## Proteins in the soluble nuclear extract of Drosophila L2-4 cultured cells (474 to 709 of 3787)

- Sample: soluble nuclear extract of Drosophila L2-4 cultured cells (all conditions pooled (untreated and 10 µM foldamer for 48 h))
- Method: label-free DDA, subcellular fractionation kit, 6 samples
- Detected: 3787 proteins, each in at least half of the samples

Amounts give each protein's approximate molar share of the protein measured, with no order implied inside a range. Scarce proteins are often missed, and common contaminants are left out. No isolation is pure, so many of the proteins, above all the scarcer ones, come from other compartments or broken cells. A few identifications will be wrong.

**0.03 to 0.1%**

| gene name | accession | description |
| --- | --- | --- |
| Acsl | Q8T3L1 | Acyl-CoA synthetase long-chain, isoform A |
| Adss | Q9Y0Y2 | Adenylosuccinate synthetase |
| anon-WO0172774.138 | Q9VSC5 | GM09977p |
| Aos1 | Q7KSM5 | Activator of SUMO 1 |
| Ar5 | Q9VHX4 | LD24679p |
| Arpc1 | O97182 | Actin-related protein 2/3 complex subunit |
| Atg8a | Q9W2S2 | Autophagy-related 8a, isoform A |
| beta'COP | O62621 | Coatomer subunit beta' |
| bsf | Q9VJ86 | Bicoid stability factor |
| cass | Q9V431 | Apoptosis inhibitor 5 homolog |
| ctp/Cdlc2 | Q24117 | Dynein light chain 1, cytoplasmic |
| Dlc90F | Q94524 | Dynein light chain Tctex-type |
| Dmel\CG11858 | Q9VBU4 | Peptidyl-prolyl cis-trans isomerase |
| Dmel\CG31075 | Q9VB96 | Uncharacterized protein, isoform A |
| Dmel\CG5355 | Q9VKW5 | Prolyl endopeptidase |
| Dmel\CG6195 | Q9VDV2 | AT06125p |
| dod | P54353 | Putative peptidyl-prolyl cis-trans isomerase dodo |
| EB-SUN | A1ZBF1 | FI16628p1 |
| eIF3l | Q9VTU4 | Eukaryotic translation initiation factor 3 subunit L |
| EMC1 | A0A0B4LGV1 | ER membrane protein complex subunit 1 |
| EMC8-9 | Q9W1Y1 | ER membrane protein complex subunit 8/9 homolog |
| GCS2alpha | Q7KMM4 | Glucosidase II subunit alpha |
| Nmt | O61613 | Glycylpeptide N-tetradecanoyltransferase |
| Nopp140 | M9PFZ1 | Nopp140, isoform E |
| Ote | P20240 | Otefin |
| Pgk | Q01604 | Phosphoglycerate kinase |
| Phgdh | Q9VKI8 | GH03305p |
| Pp1-87B | P12982 | Serine/threonine-protein phosphatase alpha-2 isoform |
| Rae1 | Q9W2E7 | Protein Rae1 |
| Rpn1 | Q9VW54 | 26S proteasome non-ATPase regulatory subunit 2 |
| Rpn6 | Q7KLV9 | 26S proteasome non-ATPase regulatory subunit 11 |
| Rpt2 | P48601 | 26S proteasome regulatory subunit 4 |
| Rpt6 | O18413 | 26S proteasome regulatory subunit 8 |
| shrb | Q8T0Q4 | Charged multivesicular body protein 4 |
| Syb | P18489 | Synaptobrevin |
| Tspo | Q9VPR1 | GH02075p |
| Vps4 | Q9Y162 | Vesicle-fusing ATPase |

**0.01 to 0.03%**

| symbol | accession | protein name |
| --- | --- | --- |
| Aats-asn | Q9V434 | Asparagine--tRNA ligase |
| Acat1 | Q9W3N9 | Acetyl-CoA acetyltransferase 1, isoform A |
| Acat2 | Q9W0H6 | Uncharacterized protein |
| Afg3l2 | Q8T4G5 | AFG3 like matrix AAA peptidase subunit 2, isoform A |
| AIMP2 | Q9VUR3 | Probable aminoacyl tRNA synthase complex-interacting multifunctional protein 2 |
| alpha-Est7 | Q9VIB5 | Carboxylic ester hydrolase |
| alpha-KGDHC | Q9VGQ1 | Dihydrolipoyllysine-residue succinyltransferase component of 2-oxoglutarate dehydrogenase complex, mitochondrial |
| alpha-PheRS | Q9W3J5 | Phenylalanine--tRNA ligase alpha subunit |
| Amun | Q9VYV4 | Amun, isoform A |
| Arc1 | Q7K1U0 | Activity-regulated cytoskeleton associated protein 1 |
| Arc42 | Q9VDT1 | Short-chain specific acyl-CoA dehydrogenase, mitochondrial |
| ArfGAP3 | M9PGG0 | ADP-ribosylation factor GTPase activating protein 3, isoform E |
| Arl8 | Q9VHV5 | ADP-ribosylation factor-like protein 8 |
| Arpc2 | Q9VIM5 | Actin-related protein 2/3 complex subunit 2 |
| Arpc3A | Q9VF28 | Actin-related protein 2/3 complex subunit 3 |
| ATP6AP2 | Q9VHG4 | ATPase H(+)-transporting accessory protein 2 |
| ATPCL | Q7KN85 | ATP-citrate synthase |
| BcDNA:LD06317 | Q9W0P4 | GEO05053p1 |
| bcn92 | O46098 | LYR motif-containing protein 4 homolog |
| ben | P35128 | Ubiquitin-conjugating enzyme E2 N |
| BEST:LD29996 | Q9VNA3 | GH21273p |
| Bsg | Q8IPG9 | Basigin, isoform A |
| CAH3 | Q9W3C8 | Carbonic anhydrase 3, isoform A |
| Capr | Q9I7D3 | Caprin homolog |
| Cdk1 | P23572 | Cyclin-dependent kinase 1 |
| CG1354 | Q8SWU7 | Obg-like ATPase 1 |
| CG17544-RA | Q9VIX4 | Acyl-coenzyme A oxidase |
| CG17556-RA | Q9VEQ2 | ER membrane protein complex subunit 2 |
| CG30185 | Q8MKK1 | AaRS-interacting multifunctional protein 3 |
| CG3961-RD | E2QCY2 | Arachidonate--CoA ligase |
| CG4972-RA | Q9VKZ7 | Nicalin |
| CG5044-RB | Q960K8 | 3-hydroxyisobutyryl-CoA hydrolase, mitochondrial |
| CG9705 | Q9VVA0 | Cold shock domain-containing protein CG9705 |
| Chmp1 | Q95SH2 | Charged multivesicular body protein 1, isoform A |
| coro | Q7JVY0 | Coronin |
| COX4 | Q9VIQ8 | Cytochrome c oxidase subunit 4 |
| CtBP | A0A0B4KFX5 | C-terminal binding protein, isoform I |
| CtsL1 | Q95029 | Cathepsin L1 |
| Cyp6a20 | Q9V773 | Probable cytochrome P450 6a20 |
| Cyt-c1 | Q9VRL0 | Cytochrome c1, isoform A |
| Dbct | Q9VXY3 | Dihydrolipoamide acetyltransferase component of pyruvate dehydrogenase complex |
| DENR | Q9VX98 | Density-regulated protein homolog |
| Dhc64C | M9PE73 | Dynein heavy chain 64C, isoform E |
| Dhrs4 | Q9VRJ4 | Dehydrogenase/reductase 4 |
| Dhx15 | Q7K3M5 | ATP-dependent RNA helicase DHX15 homolog |
| dj-1beta | Q9VA37 | Protein dj-1beta |
| Dlic | Q9VZ20 | Dynein light intermediate chain |
| Dmel\CG10184 | Q9VCK6 | LD34157p |
| Dmel\CG1092 | Q9VMZ9 | RE36666p |
| Dmel\CG12909 | Q7K0D3 | CG12909 protein |
| Dmel\CG1371 | A1Z843 | Nodal modulator 3 |
| Dmel\CG1673 | Q9VYD5 | Branched-chain-amino-acid aminotransferase |
| Dmel\CG5346 | Q9VCZ2 | FI07970p |
| Dmel\CG6330 | Q9VBA0 | GH09623p |
| Dmel\CG6937 | Q9VCY1 | RRM domain-containing protein |
| Dmel\CG7519 | M9PGB6 | Uncharacterized protein, isoform B |
| Dmel\CG8003 | Q9VTB0 | LD35289p |
| Dmel\CG9281 | Q9VXR5 | ATP-binding cassette sub-family F member 2 |
| Dmel\CG9330 | Q9VW13 | ATP-binding cassette sub-family F member 3 |
| Dmel\CG9391 | Q7KTW5 | Inositol-1-monophosphatase |
| dpa | Q26454 | DNA replication licensing factor MCM4 |
| Dsp1 | Q24537 | High mobility group protein DSP1 |
| eff | P25867 | Ubiquitin-conjugating enzyme E2-17 kDa |
| eIF3a | Q9VN25 | Eukaryotic translation initiation factor 3 subunit A |
| eIF3b | Q0E940 | Eukaryotic translation initiation factor 3 subunit B |
| eIF3c | A1ZAX1 | Eukaryotic translation initiation factor 3 subunit C |
| eIF3d1 | Q9VCK0 | Eukaryotic translation initiation factor 3 subunit D-1 |
| eIF3f1 | Q9VN50 | Eukaryotic translation initiation factor 3 subunit F-1 |
| eIF3g1 | Q9W4X7 | Eukaryotic translation initiation factor 3 subunit G-1 |
| eIF4E1 | P48598 | Eukaryotic translation initiation factor 4E1 |
| eIF4G | A8DZ29 | Eukaryotic translation initiation factor 4G1, isoform B |
| emb | Q9TVM2 | Exportin-1 |
| EMC4 | Q9VNQ3 | ER membrane protein complex subunit 4 |
| epsilonCOP | Q9Y0Y5 | Coatomer subunit epsilon |
| ergic53 | Q9V3A8 | Ergic53, isoform A |
| ERp44 | Q9VXI3 | Endoplasmic reticulum protein 44, isoform C |
| Fdh | P46415 | Alcohol dehydrogenase class-3 |
| FeCh | Q9V9S8 | Ferrochelatase, mitochondrial |
| Fkbp14 | Q9V3V2 | Peptidylprolyl isomerase |
| Fmr1 | A0A0B4K618 | Fmr1, isoform G |
| galla-2 | Q9VTC4 | MIP18 family protein galla-2 |
| gammaCOP | Q8I0G5 | Coatomer subunit gamma |
| Gbeta13F | P26308 | Guanine nucleotide-binding protein subunit beta-1 |
| GCS2beta | Q9VJD1 | Glucosidase 2 subunit beta |
| Gint3 | Q7K0S5 | GDI interacting protein 3, isoform B |
| GlnRS | Q9Y105 | Probable glutamine--tRNA ligase |
| Glo1 | A1Z6X6 | Glyoxalase I |
| Gnpnat | Q9VAI0 | Probable glucosamine 6-phosphate N-acetyltransferase |
| Got1 | Q7K221 | Glutamate oxaloacetate transaminase 1, isoform A |
| Gp150 | A0A0B4LGB0 | Gp150, isoform E |
| GstD1 | P20432 | Glutathione S-transferase D1 |
| GstT2 | A1Z7X7 | Glutathione S transferase T2 |
| HBS1 | Q9W074 | Protein HBS1 |
| HmgZ | Q06943 | High mobility group protein Z |
| hoip | Q9U3Z7 | NHP2-like protein 1 homolog |
| Idh3b | Q9VD58 | Isocitric dehydrogenase subunit beta |
| Ilk | Q9V400 | Integrin linked kinase, isoform A |
| Klp61F | P46863 | Kinesin-like protein Klp61F |
| kst | A8JNJ6 | Karst, isoform E |
| kuk | Q8SX89 | Kugelkern, isoform A |
| l(1)G0255 | Q8IRQ5 | Fumarate hydratase |
| Letm1 | P91927 | Mitochondrial proton/calcium exchanger protein |
| LeuRS | Q9VQR8 | Leucyl-tRNA synthetase |
| lwr | Q7KNM2 | Dorsal interacting protein 4 |
| Mal-B2 | Q8IPA2 | Alpha-glucosidase |
| Mcm2 | P49735 | DNA replication licensing factor Mcm2 |
| MCTS1 | Q9W445 | Malignant T-cell-amplified sequence 1 homolog |
| me31B | P23128 | ATP-dependent RNA helicase me31b |
| Mecr | Q9V6U9 | Enoyl-[acyl-carrier-protein] reductase, mitochondrial |
| Mgstl | Q8SY19 | Glutathione transferase |
| Mgtor | A1Z8P9 | Nucleoprotein TPR |
| Mlc-c | P54357 | Myosin-2 essential light chain |
| msps | Q9VEZ3 | Protein mini spindles |
| mt:CoII | P00408 | Cytochrome c oxidase subunit 2 |
| mts | P23696 | Serine/threonine-protein phosphatase PP2A |
| Myo61F | Q23979 | Unconventional myosin IC |
| nclb | A1Z8D0 | Periodic tryptophan protein 1 homolog |
| Nfs1 | Q9VKD3 | Cysteine desulfurase, mitochondrial |
| Nop10 | Q9V5P6 | H/ACA ribonucleoprotein complex subunit 3 |
| Nup358 | A0A0B4K7J2 | E3 SUMO-protein ligase RanBP2 |
| Nup50 | Q7K0D8 | Nuclear pore complex protein Nup50 |
| Nup58 | Q9VDV3 | Nuclear pore complex protein Nup58 |
| Nup75 | A1YK02 | Nuclear pore complex protein Nup75 |
| Nup93-1 | Q9XZ06 | Nuclear pore complex protein Nup93-1 |
| Oat | Q9VW26 | Ornithine aminotransferase, mitochondrial |
| orion | Q9W3M4 | LD24308p |
| Ostgamma | Q8SY53 | GH11935p |
| ox | Q9XY35 | Cytochrome b-c1 complex subunit 9 |
| P5CDh1 | Q9VNX4 | Multifunctional fusion protein |
| parvin | Q9VWD0 | GH23568p |
| PCB | Q0E9E2 | Pyruvate carboxylase |
| Pcd | O76454 | Pterin-4-alpha-carbinolamine dehydratase |
| Pep | P41073 | Zinc finger protein on ecdysone puffs |
| Pglym78 | Q9VAN7 | Phosphoglycerate mutase |
| PH4alphaEFB | Q9VA69 | Procollagen-proline 4-dioxygenase |
| Prosalpha4 | P22769 | Proteasome subunit alpha type-7-1 |
| Prosbeta1 | A0AQH0 | Proteasome subunit beta |
| Prosbeta2 | Q9VUJ1 | Proteasome subunit beta |
| Prosbeta5 | Q7K148 | Proteasome subunit beta |
| Prp19 | Q7KLW9 | Pre-mRNA-processing factor 19 |
| prtp | Q9VYV3 | Thioredoxin domain-containing protein 5 homolog |
| Prx5 | Q960M4 | Peroxiredoxin-5 |
| ps | A0A0B4KGY6 | RNA-binding protein Pasilla |
| Psi | A1ZAK9 | P-element somatic inhibitor, isoform A |
| Rab18 | Q9W4A0 | GH11193p |
| Rab35 | Q9W5X0 | LD21953p |
| Rac1 | P40792 | Ras-related protein Rac1 |
| Rala | Q962I2 | small monomeric GTPase |
| ras | Q07152 | Inosine-5'-monophosphate dehydrogenase |
| Rbp1 | Q02427 | RNA-binding protein 1 |
| rept | Q9V3K3 | RuvB-like helicase 2 |
| RnrS | P48592 | Ribonucleoside-diphosphate reductase subunit M2 |
| robl | Q7KMS3 | Dynein light chain roadblock |
| RpL37A | Q9VMU4 | Large ribosomal subunit protein eL43 |
| Rpn12 | Q9V436 | 26S proteasome non-ATPase regulatory subunit 8 |
| Rpn2 | Q9V3P6 | 26S proteasome non-ATPase regulatory subunit 1 |
| Rpn3 | P25161 | Probable 26S proteasome non-ATPase regulatory subunit 3 |
| Rpn5 | Q9V3Z4 | GH11341p |
| Rpn7 | Q9V3G7 | 26S proteasome non-ATPase regulatory subunit 6 |
| Rpn8 | P26270 | 26S proteasome non-ATPase regulatory subunit 7 |
| Rpt1 | Q7KMQ0 | 26S proteasome regulatory subunit 7 |
| Rpt5 | Q9V3V6 | 26S proteasome regulatory complex subunit p50 |
| rumi | Q8T045 | O-glucosyltransferase rumi |
| S6k | Q94533 | Ribosomal protein S6 kinase |
| Sap-r | Q8IMH4 | Saposin-related, isoform B |
| Sec22 | O77434 | EG:34F3.8 protein |
| Sec23 | Q9VNF8 | Protein transport protein SEC23 |
| Sec24CD | Q9VQ94 | LP05220p |
| SelT | Q9VMV6 | Thioredoxin reductase-like selenoprotein T homolog CG3887 |
| Sgt | Q9VJD4 | LD24721p |
| Sgt1 | Q9VHT3 | CG9617 protein |
| shi | P27619 | Dynamin |
| SLIRP1 | Q0KHQ1 | GEO13361p1 |
| SmD2 | Q9VI10 | Probable small nuclear ribonucleoprotein Sm D2 |
| SmE | Q9VLV5 | Probable small nuclear ribonucleoprotein E |
| Snx1 | Q9VQQ6 | FI18122p1 |
| Snx6 | Q9VLQ9 | Sorting nexin |
| Spase12 | Q9VAL0 | Signal peptidase complex subunit 1 |
| Spn55B | Q7JV69 | SD11922p |
| SrpRbeta | Q9VSN9 | Signal recognition particle receptor subunit beta |
| Ssb-c31a | Q9VLR5 | RNA polymerase II transcriptional coactivator |
| stai | Q9GQR5 | RH02809p |
| ste24a | Q7K172 | CAAX prenyl protease |
| Syx1A | Q24547 | Syntaxin-1A |
| Tap42 | Q9VJZ5 | LD07294p |
| TfIIS | P20232 | Transcription elongation factor S-II |
| Tom40 | Q9U4L6 | Mitochondrial import receptor subunit TOM40 homolog 1 |
| TSG101 | Q9VVA7 | Tumor suppressor protein 101 |
| twf | Q9VFM9 | Twinfilin |
| Uba2 | Q7KUA4 | SUMO-activating enzyme subunit |
| Uba5 | Q9VYY3 | Ubiquitin-like modifier-activating enzyme 5 |
| Uch | P35122 | Ubiquitin carboxyl-terminal hydrolase |
| Uev1A | Q9VRL1 | GEO06356p1 |
| Ugt302C1 | Q9VGT3 | GM04645p |
| Vha13 | Q9XZH6 | V-type proton ATPase subunit G |
| VhaAC45 | Q7JR49 | V-type proton ATPase subunit S1 |
| Vinc | O46037 | Vinculin |
| yata | Q9VAH7 | N-terminal kinase-like protein |
| ZAP3 | Q9W2Y5 | ZAP3, isoform C |